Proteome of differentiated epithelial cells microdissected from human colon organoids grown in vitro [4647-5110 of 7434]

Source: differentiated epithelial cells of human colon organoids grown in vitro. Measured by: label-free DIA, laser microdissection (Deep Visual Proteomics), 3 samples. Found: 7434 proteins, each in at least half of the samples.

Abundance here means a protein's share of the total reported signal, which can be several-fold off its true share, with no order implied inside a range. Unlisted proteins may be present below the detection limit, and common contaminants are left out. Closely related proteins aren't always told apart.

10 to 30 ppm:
Gene	Protein
AAK1	AP2-associated protein kinase 1
ABCC4	ATP-binding cassette sub-family C member 4
ABCG2	Broad substrate specificity ATP-binding cassette transporter ABCG2
ABI2	Abl interactor 2
ACAP1	Arf-GAP with coiled-coil, ANK repeat and PH domain-containing protein 1
ACP3	Prostatic acid phosphatase
ACP7	Acid phosphatase type 7
ACTR5	Actin-related protein 5
ACYP1	Acylphosphatase-1
ADAM15	Disintegrin and metalloproteinase domain-containing protein 15
AGFG2	Arf-GAP domain and FG repeat-containing protein 2
AGO1	Protein argonaute-1
AKR1B15	Aldo-keto reductase family 1 member B15
ALDOB	Fructose-bisphosphate aldolase B
ALG11	GDP-Man:Man(3)GlcNAc(2)-PP-Dol alpha-1,2-mannosyltransferase
ALPI	Intestinal-type alkaline phosphatase
ANAPC7	Anaphase-promoting complex subunit 7
ANK2	Ankyrin-2
ANKLE2	Ankyrin repeat and LEM domain-containing protein 2
ANKMY2	Ankyrin repeat and MYND domain-containing protein 2
ANKRD17	Ankyrin repeat domain-containing protein 17
ANKRD28	Serine/threonine-protein phosphatase 6 regulatory ankyrin repeat subunit A
AP4M1	AP-4 complex subunit mu-1
ARHGAP21	Rho GTPase-activating protein 21
ARID4A	AT-rich interactive domain-containing protein 4A
ARMCX3	Armadillo repeat-containing X-linked protein 3
ASCC1	Activating signal cointegrator 1 complex subunit 1
ASDURF	ASNSD1 upstream open reading frame protein
ATP8A1	Phospholipid-transporting ATPase IA
ATXN7L3B	Ataxin-7-like protein 3B
B3GNT6	Acetylgalactosaminyl-O-glycosyl-glycoprotein beta-1,3-N-acetylglucosaminyltransferase
B4GALT4	Beta-1,4-galactosyltransferase 4
B4GALT5	Beta-1,4-galactosyltransferase 5
BAG1	BAG family molecular chaperone regulator 1
BAIAP2	BAR/IMD domain-containing adapter protein 2
BAK1	Bcl-2 homologous antagonist/killer
BCL2L1	Bcl-2-like protein 1
BCL7A	B-cell CLL/lymphoma 7 protein family member A
BCL9L	B-cell CLL/lymphoma 9-like protein
BCR	Breakpoint cluster region protein
BDP1	Transcription factor TFIIIB component B'' homolog
BECN1	Beclin-1
BMP2K	BMP-2-inducible protein kinase
BOD1L1	Biorientation of chromosomes in cell division protein 1-like 1
BOLA1	BolA-like protein 1
C1orf122	Uncharacterized protein C1orf122
C1orf198	Uncharacterized protein C1orf198
C1orf50	Uncharacterized protein C1orf50
C2CD2	C2 domain-containing protein 2
C2orf49	Ashwin
C9orf78	Splicing factor C9orf78
CA13	Carbonic anhydrase 13
CAPN7	Calpain-7
CCDC154	Coiled-coil domain-containing protein 154
CCDC174	Coiled-coil domain-containing protein 174
CCL24	C-C motif chemokine 24
CD151	CD151 antigen
CD84	SLAM family member 5
CDC23	Cell division cycle protein 23 homolog
CDK18	Cyclin-dependent kinase 18
CDKN1A	Cyclin-dependent kinase inhibitor 1
CDX1	Homeobox protein CDX-1
CEACAM6	Cell adhesion molecule CEACAM6
CEP131	Centrosomal protein of 131 kDa
CFAP298	Cilia- and flagella-associated protein 298
CHAF1B	Chromatin assembly factor 1 subunit B
CHD1	Chromodomain-helicase-DNA-binding protein 1
CHGB	Secretogranin-1
CMTR1	Cap-specific mRNA (nucleoside-2'-O-)-methyltransferase 1
CNOT4	CCR4-NOT transcription complex subunit 4
CNOT7	CCR4-NOT transcription complex subunit 7
COL14A1	Collagen alpha-1(XIV) chain
COL18A1	Collagen alpha-1(XVIII) chain
COL4A1	Collagen alpha-1(IV) chain
COL4A2	Collagen alpha-2(IV) chain
COQ7	NADPH-dependent 3-demethoxyubiquinone 3-hydroxylase, mitochondrial
COX16	Cytochrome c oxidase assembly protein COX16 homolog, mitochondrial
CRACD	Capping protein-inhibiting regulator of actin dynamics
CRELD1	Protein disulfide isomerase CRELD1
CRTAP	Cartilage-associated protein
CTSH	Pro-cathepsin H
CTSV	Cathepsin L2
CTU1	Cytoplasmic tRNA 2-thiolation protein 1
CWC25	Pre-mRNA-splicing factor CWC25 homolog
CWC27	Spliceosome-associated protein CWC27 homolog
CWF19L2	CWF19-like protein 2
CYFIP2	Cytoplasmic FMR1-interacting protein 2
CYP2A7	Cytochrome P450 2A7
DAB2	Disabled homolog 2
DDX19B	ATP-dependent RNA helicase DDX19B
DDX49	Probable ATP-dependent RNA helicase DDX49
DEPTOR	DEP domain-containing mTOR-interacting protein
DGAT1	Diacylglycerol O-acyltransferase 1
DHODH	Dihydroorotate dehydrogenase (quinone), mitochondrial
DHX29	ATP-dependent RNA helicase DHX29
DHX37	Probable ATP-dependent RNA helicase DHX37
DHX40	Probable ATP-dependent RNA helicase DHX40
DICER1	Endoribonuclease Dicer
DIS3L2	DIS3-like exonuclease 2
DNAJA4	DnaJ homolog subfamily A member 4
DNAJB12	DnaJ homolog subfamily B member 12
DNAJC21	DnaJ homolog subfamily C member 21
DOCK2	Dedicator of cytokinesis protein 2
DUS3L	tRNA-dihydrouridine(47) synthase [NAD(P)(+)]-like
DUSP12	Dual specificity protein phosphatase 12
DUT	Deoxyuridine 5'-triphosphate nucleotidohydrolase, mitochondrial
EBAG9	Receptor-binding cancer antigen expressed on SiSo cells
EEF1AKMT4-ECE2	EEF1AKMT4-ECE2 readthrough transcript protein
EEF2K	Eukaryotic elongation factor 2 kinase
EFCAB6	EF-hand calcium-binding domain-containing protein 6
EGLN3	Prolyl hydroxylase EGLN3
EHBP1	EH domain-binding protein 1
EHMT1	Histone-lysine N-methyltransferase EHMT1
EIF1B	Eukaryotic translation initiation factor 1b
ELP4	Elongator complex protein 4
EMC3	ER membrane protein complex subunit 3
EML3	Echinoderm microtubule-associated protein-like 3
ENGASE	Cytosolic endo-beta-N-acetylglucosaminidase
EPHA1	Ephrin type-A receptor 1
EPHB4	Ephrin type-B receptor 4
ERLEC1	Endoplasmic reticulum lectin 1
ESF1	ESF1 homolog
EXOSC5	Exosome complex component RRP46
FAM83G	Protein FAM83G
FAR2	Fatty acyl-CoA reductase 2
FARP2	FERM, ARHGEF and pleckstrin domain-containing protein 2
FARS2	Phenylalanine--tRNA ligase, mitochondrial
FASTKD2	FAST kinase domain-containing protein 2, mitochondrial
FHIP1B	FHF complex subunit HOOK-interacting protein 1B
FIG4	Polyphosphoinositide phosphatase
FILIP1L	Filamin A-interacting protein 1-like
FMNL1	Formin-like protein 1
FMOD	Fibromodulin
FNBP4	Formin-binding protein 4
FOSL2	Fos-related antigen 2
FRMD8	FERM domain-containing protein 8
FRMPD3	FERM and PDZ domain-containing protein 3
FSIP2	Fibrous sheath-interacting protein 2
FTO	Alpha-ketoglutarate-dependent dioxygenase FTO
GAS6	Growth arrest-specific protein 6
GBA1	Lysosomal acid glucosylceramidase
GDE1	Glycerophosphodiester phosphodiesterase 1
GGPS1	Geranylgeranyl pyrophosphate synthase
GGT7	Glutathione hydrolase 7
GK	Glycerol kinase
GLMN	Glomulin
GMEB1	Glucocorticoid modulatory element-binding protein 1
GMEB2	Glucocorticoid modulatory element-binding protein 2
GNL3L	Guanine nucleotide-binding protein-like 3-like protein
GNPAT	Dihydroxyacetone phosphate acyltransferase
GNPNAT1	Glucosamine 6-phosphate N-acetyltransferase
GON7	EKC/KEOPS complex subunit GON7
GPR162	Probable G-protein coupled receptor 162
GPR89A/GPR89B	Golgi pH regulator A
GPSM2	G-protein-signaling modulator 2
GTPBP10	GTP-binding protein 10
GUK1	Guanylate kinase
H2BC1	Histone H2B type 1-A
HABP4	Intracellular hyaluronan-binding protein 4
HDAC2	Histone deacetylase 2
HDHD2	Haloacid dehalogenase-like hydrolase domain-containing protein 2
HELLS	Lymphoid-specific helicase
HELZ2	3'-5' exoribonuclease HELZ2
HHLA2	HERV-H LTR-associating protein 2
HIF1AN	Hypoxia-inducible factor 1-alpha inhibitor
HIP1	Huntingtin-interacting protein 1
HKDC1	Hexokinase HKDC1
HOXB9	Homeobox protein Hox-B9
HPS6	BLOC-2 complex member HPS6
IFNGR1	Interferon gamma receptor 1
IKBKG	NF-kappa-B essential modulator
INPP4B	Inositol polyphosphate 4-phosphatase type II
INSR	Insulin receptor
INTS10	Integrator complex subunit 10
INTS14	Integrator complex subunit 14
INTS9	Integrator complex subunit 9
IPO11	Importin-11
IREB2	Iron-responsive element-binding protein 2
IRGQ	Immunity-related GTPase family Q protein
IRS1	Insulin receptor substrate 1
JMJD6	Bifunctional arginine demethylase and lysyl-hydroxylase JMJD6
JUNB	Transcription factor JunB
KDM2A	Lysine-specific demethylase 2A
KDM4A	Lysine-specific demethylase 4A
KDM5B	Lysine-specific demethylase 5B
KEAP1	Kelch-like ECH-associated protein 1
KIF16B	Kinesin-like protein KIF16B
KIF3B	Kinesin-like protein KIF3B
KLC2	Kinesin light chain 2
LAMA3	Laminin subunit alpha-3
LAMB2	Laminin subunit beta-2
LAMTOR2	Ragulator complex protein LAMTOR2
LETMD1	LETM1 domain-containing protein 1
LGALS9C	Galectin-9C
LGMN	Legumain
LIMK2	LIM domain kinase 2
LIPG	Endothelial lipase
LLPH	Protein LLP homolog
LRATD1	Protein LRATD1
LRP10	Low-density lipoprotein receptor-related protein 10
LRP2	Low-density lipoprotein receptor-related protein 2
LRRC7	Leucine-rich repeat-containing protein 7
LSM5	U6 snRNA-associated Sm-like protein LSm5
LTN1	E3 ubiquitin-protein ligase listerin
MAGI1	Membrane-associated guanylate kinase, WW and PDZ domain-containing protein 1
MAGI3	Membrane-associated guanylate kinase, WW and PDZ domain-containing protein 3
MALT1	Mucosa-associated lymphoid tissue lymphoma translocation protein 1
MAP4K5	Mitogen-activated protein kinase kinase kinase kinase 5
MAPK8	Mitogen-activated protein kinase 8
MAPKAPK3	MAP kinase-activated protein kinase 3
MARF1	Meiosis regulator and mRNA stability factor 1
MARVELD3	MARVEL domain-containing protein 3
MB	Myoglobin
MCEE	Methylmalonyl-CoA epimerase, mitochondrial
MCRIP1	Mapk-regulated corepressor-interacting protein 1
MED16	Mediator of RNA polymerase II transcription subunit 16
MED23	Mediator of RNA polymerase II transcription subunit 23
MED25	Mediator of RNA polymerase II transcription subunit 25
MED29	Mediator of RNA polymerase II transcription subunit 29
MED6	Mediator of RNA polymerase II transcription subunit 6
MEF2D	Myocyte-specific enhancer factor 2D
METTL13	eEF1A lysine and N-terminal methyltransferase
MGAT3	Beta-1,4-mannosyl-glycoprotein 4-beta-N-acetylglucosaminyltransferase
MGAT5	Alpha-1,6-mannosylglycoprotein 6-beta-N-acetylglucosaminyltransferase A
MGST1	Microsomal glutathione S-transferase 1
MICALL1	MICAL-like protein 1
MICU2	Calcium uptake protein 2, mitochondrial
MKRN2	E3 ubiquitin-protein ligase makorin-2
MME	Neprilysin
MOCS2	Molybdopterin synthase catalytic subunit
MOCS3	Adenylyltransferase and sulfurtransferase MOCS3
MOGAT2	2-acylglycerol O-acyltransferase 2
MORC2	ATPase MORC2
MORC3	MORC family CW-type zinc finger protein 3
MORF4L1	Mortality factor 4-like protein 1
MPHOSPH8	M-phase phosphoprotein 8
MRGBP	MRG/MORF4L-binding protein
MROH1	Maestro heat-like repeat-containing protein family member 1
MRPL35	Large ribosomal subunit protein bL35m
MRPL42	Large ribosomal subunit protein mL42
MRPL55	Large ribosomal subunit protein mL55
MRPS14	Small ribosomal subunit protein uS14m
MRPS21	Small ribosomal subunit protein bS21m
MT-ND4	NADH-ubiquinone oxidoreductase chain 4
MTA1	Metastasis-associated protein MTA1
MTA3	Metastasis-associated protein MTA3
MTCL1	Microtubule cross-linking factor 1
MTFP1	Mitochondrial fission process protein 1
MTPAP	Poly(A) RNA polymerase, mitochondrial
MTR	Methionine synthase
MTRES1	Mitochondrial transcription rescue factor 1
MYEF2	Myelin expression factor 2
MYORG	Myogenesis-regulating glycosidase
NARF	Nuclear prelamin A recognition factor
NCAM1	Neural cell adhesion molecule 1
NCF4	Neutrophil cytosol factor 4
NDUFA1	NADH dehydrogenase [ubiquinone] 1 alpha subcomplex subunit 1
NDUFAB1	Acyl carrier protein, mitochondrial
NF1	Neurofibromin
NFIB	Nuclear factor 1 B-type
NGLY1	Peptide-N(4)-(N-acetyl-beta-glucosaminyl)asparagine amidase
NHEJ1	Non-homologous end-joining factor 1
NKTR	NK-tumor recognition protein
NMNAT1	Nicotinamide/nicotinic acid mononucleotide adenylyltransferase 1
NOP10	H/ACA ribonucleoprotein complex subunit 3
NPNT	Nephronectin
NRF1	Nuclear respiratory factor 1
NSUN5	28S rRNA (cytosine-C(5))-methyltransferase
NUBP2	Cytosolic Fe-S cluster assembly factor NUBP2
NUDT15	Nucleotide triphosphate diphosphatase NUDT15
NUDT2	Bis(5'-nucleosyl)-tetraphosphatase [asymmetrical]
OGFOD3	2-oxoglutarate and iron-dependent oxygenase domain-containing protein 3
OPRPN	Opiorphin prepropeptide
ORC2	Origin recognition complex subunit 2
OTUD6B	Deubiquitinase OTUD6B
OXNAD1	Oxidoreductase NAD-binding domain-containing protein 1
PALS1	Protein PALS1
PANK3	Pantothenate kinase 3
PARP12	Protein mono-ADP-ribosyltransferase PARP12
PARP14	Protein mono-ADP-ribosyltransferase PARP14
PAXBP1	PAX3- and PAX7-binding protein 1
PCF11	Pre-mRNA cleavage complex 2 protein Pcf11
PCYOX1L	Prenylcysteine oxidase 1-like
PDCD2L	Programmed cell death protein 2-like
PDE4DIP	Myomegalin
PDLIM4	PDZ and LIM domain protein 4
PDP1	[Pyruvate dehydrogenase [acetyl-transferring]]-phosphatase 1, mitochondrial
PDPR	Pyruvate dehydrogenase phosphatase regulatory subunit, mitochondrial
PDRG1	p53 and DNA damage-regulated protein 1
PDSS1	All trans-polyprenyl-diphosphate synthase PDSS1
PDZD11	PDZ domain-containing protein 11
PDZK1	Na(+)/H(+) exchange regulatory cofactor NHE-RF3
PEA15	Astrocytic phosphoprotein PEA-15
PEX1	Peroxisomal ATPase PEX1
PHF2	Lysine-specific demethylase PHF2
PHIP	PH-interacting protein
PHRF1	PHD and RING finger domain-containing protein 1
PIP4K2A	Phosphatidylinositol 5-phosphate 4-kinase type-2 alpha
PIP4P1	Type 1 phosphatidylinositol 4,5-bisphosphate 4-phosphatase
PISD	Phosphatidylserine decarboxylase proenzyme, mitochondrial
PLBD2	Putative phospholipase B-like 2
PLCG1	1-phosphatidylinositol 4,5-bisphosphate phosphodiesterase gamma-1
PLD3	5'-3' exonuclease PLD3
PLEKHF1	Pleckstrin homology domain-containing family F member 1
PLIN2	Perilipin-2
PLXNA2	Plexin-A2
PMM1	Phosphomannomutase 1
POLD3	DNA polymerase delta subunit 3
POLR1E	DNA-directed RNA polymerase I subunit RPA49
POLR3C	DNA-directed RNA polymerase III subunit RPC3
POP4	Ribonuclease P protein subunit p29
PPP1R9B	Neurabin-2
PPP4R2	Serine/threonine-protein phosphatase 4 regulatory subunit 2
PRAP1	Proline-rich acidic protein 1
PRIM2	DNA primase large subunit
PRODH	Proline dehydrogenase 1, mitochondrial
PROM1	Prominin-1
PRSS23	Serine protease 23
PSME4	Proteasome activator complex subunit 4
PTGIS	Prostacyclin synthase
PTPRE	Receptor-type tyrosine-protein phosphatase epsilon
PYROXD1	Pyridine nucleotide-disulfide oxidoreductase domain-containing protein 1
QRSL1	Glutamyl-tRNA(Gln) amidotransferase subunit A, mitochondrial
QTRT2	Queuine tRNA-ribosyltransferase accessory subunit 2
RAB11FIP3	Rab11 family-interacting protein 3
RABEP1	Rab GTPase-binding effector protein 1
RAC2	Ras-related C3 botulinum toxin substrate 2
RAP1GAP2	Rap1 GTPase-activating protein 2
RAPGEF6	Rap guanine nucleotide exchange factor 6
RARRES1	Retinoic acid receptor responder protein 1
RBM5	RNA-binding protein 5
REEP4	Receptor expression-enhancing protein 4
REXO4	RNA exonuclease 4
RFC1	Replication factor C subunit 1
RFLNA	Refilin-A
RFX3	Transcription factor RFX3
RINT1	RAD50-interacting protein 1
RNASEH2A	Ribonuclease H2 subunit A
RNF113A	E3 ubiquitin-protein ligase RNF113A
RNF2	E3 ubiquitin-protein ligase RING2
RNF25	E3 ubiquitin-protein ligase RNF25
RPF1	Ribosome production factor 1
RPTOR	Regulatory-associated protein of mTOR
RPUSD3	Mitochondrial mRNA pseudouridine synthase RPUSD3
RRM2B	Ribonucleoside-diphosphate reductase subunit M2 B
RSF1	Remodeling and spacing factor 1
RWDD4	RWD domain-containing protein 4
RYBP	RING1 and YY1-binding protein
SBF2	Myotubularin-related protein 13
SCGN	Secretagogin
SDSL	Serine dehydratase-like
SEC22A	Vesicle-trafficking protein SEC22a
SELENOT	Thioredoxin reductase-like selenoprotein T
SEMG1	Semenogelin-1
SENP3	Sentrin-specific protease 3
SERPINB13	Serpin B13
SERPINB7	Serpin B7
SFT2D3	Vesicle transport protein SFT2C
SHANK2	SH3 and multiple ankyrin repeat domains protein 2
SHARPIN	Sharpin
SIRT2	NAD-dependent protein deacetylase sirtuin-2
SIRT6	NAD-dependent protein deacylase sirtuin-6
SLC12A9	Solute carrier family 12 member 9
SLC27A1	Long-chain fatty acid transport protein 1
SLC35A3	UDP-N-acetylglucosamine transporter
SLC38A10	Solute carrier family 38 member 10
SLX9	Ribosome biogenesis protein SLX9 homolog
SMAD3	Mothers against decapentaplegic homolog 3
SMNDC1	Survival of motor neuron-related-splicing factor 30
SMTN	Smoothelin
SMYD5	Protein-lysine N-trimethyltransferase SMYD5
SNAPIN	SNARE-associated protein Snapin
SORBS1	Sorbin and SH3 domain-containing protein 1
SPATA20	Spermatogenesis-associated protein 20
SPOUT1	28S rRNA (uridine-N(3))-methyltransferase
SPTBN2	Spectrin beta chain, non-erythrocytic 2
SRXN1	Sulfiredoxin-1
SSR2	Translocon-associated protein subunit beta
STARD4	StAR-related lipid transfer protein 4
STARD5	StAR-related lipid transfer protein 5
STAT5B	Signal transducer and activator of transcription 5B
SUGP1	SURP and G-patch domain-containing protein 1
TACSTD2	Tumor-associated calcium signal transducer 2
TBC1D10B	TBC1 domain family member 10B
TBC1D2	TBC1 domain family member 2A
TBXAS1	Thromboxane-A synthase
TCF7L2	Transcription factor 7-like 2
TELO2	Telomere length regulation protein TEL2 homolog
TGS1	Trimethylguanosine synthase
THBS2	Thrombospondin-2
TIMM10	Mitochondrial import inner membrane translocase subunit Tim10
TIMM29	Mitochondrial import inner membrane translocase subunit Tim29
TIMP1	Metalloproteinase inhibitor 1
TJAP1	Tight junction-associated protein 1
TK1	Thymidine kinase, cytosolic
TLE5	TLE family member 5
TMEM115	Transmembrane protein 115
TMEM135	Transmembrane protein 135
TMEM181	Transmembrane protein 181
TMEM259	Membralin
TMEM68	DGAT1/2-independent enzyme synthesizing storage lipids
TMEM9	Proton-transporting V-type ATPase complex assembly regulator TMEM9
TMEM92	Transmembrane protein 92
TMPRSS2	Transmembrane protease serine 2
TPCN1	Two pore channel protein 1
TPPP	Tubulin polymerization-promoting protein
TRABD	TraB domain-containing protein
TRAPPC1	Trafficking protein particle complex subunit 1
TRAPPC12	Trafficking protein particle complex subunit 12
TRIM3	Tripartite motif-containing protein 3
TRIM33	E3 ubiquitin-protein ligase TRIM33
TRIM4	E3 ubiquitin-protein ligase TRIM4
TRIM47	E3 ubiquitin-protein ligase TRIM47
TRIM65	E3 ubiquitin-protein ligase TRIM65
TRMT61A	tRNA (adenine(58)-N(1))-methyltransferase catalytic subunit TRMT61A
TRPT1	tRNA 2'-phosphotransferase 1
TRRAP	Transformation/transcription domain-associated protein
TRUB1	Pseudouridylate synthase TRUB1
TSEN34	tRNA-splicing endonuclease subunit Sen34
TSPAN14	Tetraspanin-14
TTC4	Tetratricopeptide repeat protein 4
TUBB8	Tubulin beta-8 chain
TXN2	Thioredoxin, mitochondrial
UBE2B	Ubiquitin-conjugating enzyme E2 B
UBE2G1	Ubiquitin-conjugating enzyme E2 G1
UBE2Q1	Ubiquitin-conjugating enzyme E2 Q1
UBE2T	Ubiquitin-conjugating enzyme E2 T
UBIAD1	UbiA prenyltransferase domain-containing protein 1
UCK2	Uridine-cytidine kinase 2
UCKL1	Uridine-cytidine kinase-like 1
UEVLD	Ubiquitin-conjugating enzyme E2 variant 3
UNC13B	Protein unc-13 homolog B
UPF3B	Regulator of nonsense transcripts 3B
USP40	Ubiquitin carboxyl-terminal hydrolase 40
USP54	Ubiquitin carboxyl-terminal hydrolase 54
UTP15	U3 small nucleolar RNA-associated protein 15 homolog
UTP25	U3 small nucleolar RNA-associated protein 25 homolog
UTP4	U3 small nucleolar RNA-associated protein 4 homolog
VPS26C	Vacuolar protein sorting-associated protein 26C
VPS37B	Vacuolar protein sorting-associated protein 37B
VPS39	Vam6/Vps39-like protein
VRK3	Serine/threonine-protein kinase VRK3
VWA1	von Willebrand factor A domain-containing protein 1
VWA2	von Willebrand factor A domain-containing protein 2
WAC	WW domain-containing adapter protein with coiled-coil
WASHC2A	WASH complex subunit 2A
WDHD1	WD repeat and HMG-box DNA-binding protein 1
WDR37	WD repeat-containing protein 37
WDR5	WD repeat-containing protein 5
WDR70	WD repeat-containing protein 70
WWP2	NEDD4-like E3 ubiquitin-protein ligase WWP2
YJU2	Splicing factor YJU2
YTHDC2	3'-5' RNA helicase YTHDC2
ZAP70	Tyrosine-protein kinase ZAP-70
ZDHHC3	Palmitoyltransferase ZDHHC3
ZFP36L2	mRNA decay activator protein ZFP36L2
ZFP91	E3 ubiquitin-protein ligase ZFP91
ZFYVE16	Zinc finger FYVE domain-containing protein 16
ZG16B	Pancreatic adenocarcinoma up-regulated factor
ZMYND8	MYND-type zinc finger-containing chromatin reader ZMYND8
ZNF292	Zinc finger protein 292
ZNF318	Zinc finger protein 318
ZNF706	Zinc finger protein 706
ZNF800	Zinc finger protein 800